## nadD Probable nicotinate-nucleotide adenylyltransferase in Pseudomonas aeruginosa

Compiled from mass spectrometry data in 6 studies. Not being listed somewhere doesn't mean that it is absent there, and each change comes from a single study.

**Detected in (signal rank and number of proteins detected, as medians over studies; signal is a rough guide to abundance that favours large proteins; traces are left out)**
cultured cells — no. 1800 of 3300 (5 studies, 1300 to 3000)
cultured cells (Pseudomonas aeruginosa with Pseudomonas phage phiKZ) — no. 1900 of 3300 (1 study)

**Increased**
hydrogen peroxide (2 h) vs untreated 2 h control, in Pseudomonas aeruginosa clinical isolate LESB58 grown in cation-adjusted Mueller-Hinton broth: 3.5x (n=4)
nutrient-replete growth vs 48 h nitrogen starvation, in Pseudomonas aeruginosa UCBPP-PA14 cells in MOPS minimal medium: 3.1x (n=4)